== Synpo2 (Synaptopodin-2), Rattus norvegicus [D4A702] ==

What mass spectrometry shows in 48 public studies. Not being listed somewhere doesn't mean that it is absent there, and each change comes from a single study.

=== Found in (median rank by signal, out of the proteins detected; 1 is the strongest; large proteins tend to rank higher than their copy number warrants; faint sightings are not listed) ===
cardiomyocytes [no. 240 of 3000 (3 studies, 120 to 1900)]
colon [no. 190 of 1800 (1 study)]
plantaris muscle [no. 160 of 1100 (1 study)]
muscle [no. 200 of 1400 (1 study)]
atrial cardiomyocytes [no. 340 of 4400 (1 study)]
skeletal muscle [no. 270 of 2600 (2 studies, 180 to 350)]
heart ventricle [no. 260 of 2100 (1 study)]
heart left ventricle [no. 370 of 3300 (5 studies, 120 to 740)]
heart [no. 420 of 2100 (14 studies, middle half 320 to 510)]
tibialis anterior muscle [no. 240 of 640 (1 study)]
ependymal cells [no. 320 of 1100 (1 study)]
INS-1E cells [no. 820 of 6300 (2 studies, 660 to 980)]
INS-1 832/13 cells [no. 620 of 3200 (1 study)]
INS-1 cells [no. 860 of 5000 (1 study)]
left atrium [no. 930 of 5600 (1 study)]
right ventricle [no. 780 of 3200 (2 studies, 350 to 1200)]
right atrium [no. 1100 of 5700 (1 study)]
cardiomyocyte-neuron co-culture [no. 770 of 2500 (1 study)]
prostate [no. 1000 of 3900 (1 study)]
spleen [no. 1100 of 2600 (1 study)]
left ventricle [no. 1600 of 5400 (1 study)]
primitive heart tube [no. 2000 of 7100 (1 study)]
lung [no. 2300 of 5100 (3 studies, 1600 to 2300)]
neurointermediate lobe of pituitary [no. 2900 of 7400 (2 studies, 2600 to 3300)]
lateral septum [no. 2600 of 3800 (1 study)]
bone marrow mesenchymal stromal cells [no. 4400 of 7300 (1 study)]

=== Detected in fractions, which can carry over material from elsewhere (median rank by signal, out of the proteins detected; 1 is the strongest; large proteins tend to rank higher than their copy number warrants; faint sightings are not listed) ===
INS-1E cells, nucleus [no. 120 of 9300 (1 study)]
INS-1E cells, membranes [no. 2200 of 9300 (1 study)]

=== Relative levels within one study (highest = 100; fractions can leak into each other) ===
skeletal muscle 100, heart 27, spleen 6, lung 3, down to kidney 1
skeletal muscle 100, lung 8, kidney 3, testis 2
fractions of INS-1E cells: nucleus 100, whole 6, membranes 2, cytoplasm 1

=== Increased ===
membrane-enriched fraction of rat L6 myoblast cell line differentiated into myotubes; 1 day of differentiation vs undifferentiated myoblasts: 1.4-fold (n=3)
membrane-enriched fraction of rat L6 myoblast cell line differentiated into myotubes; 3 days of differentiation vs undifferentiated myoblasts: 1.8-fold (n=3)
membrane-enriched fraction of rat L6 myoblast cell line differentiated into myotubes; 7-day myotubes vs undifferentiated myoblasts: 2.6-fold (n=3)

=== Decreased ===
neonatal rat ventricular myocytes in culture; Tbx18 transduction vs GFP transduction: 1.6-fold (n=5)

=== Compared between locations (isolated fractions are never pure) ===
femoral bone tissue of rats; defect callus with scaffold vs contralateral bone, diabetic rats, 21 days: 1.9-fold higher (n=4)
Rattus norvegicus INS-1E cells; cytoplasm vs total lysate: 8.8-fold lower (n=3)
Rattus norvegicus INS-1E cells; membrane fraction vs total lysate: 3.6-fold lower (n=3)
Rattus norvegicus INS-1E cells; nucleus vs total lysate: 15-fold higher (n=3)
heart tissue of rats; left atrium vs left ventricle: 2.2-fold higher (n=3)
Rattus norvegicus; lung vs kidney: 2.8-fold higher (n=4)
Rattus norvegicus; skeletal muscle vs liver, both fresh frozen: quantified only in muscle frozen (n=4)
Rattus norvegicus; skeletal muscle vs heart: 4.4-fold higher (n=8, technical repeats)
Rattus norvegicus; leg muscle vs kidney: 40-fold higher (n=4)

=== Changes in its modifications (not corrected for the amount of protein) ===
S544 phosphorylation (D4A702): differentiated rat L6 myotubes; thapsigargin vs untreated: 4.3-fold higher (n=4)
S546 phosphorylation (D4A702): differentiated rat L6 myotubes; DNP vs untreated: 2.3-fold higher (n=4)
S549 phosphorylation (D4A702): differentiated rat L6 myotubes; DNP vs untreated: 2.2-fold higher (n=4)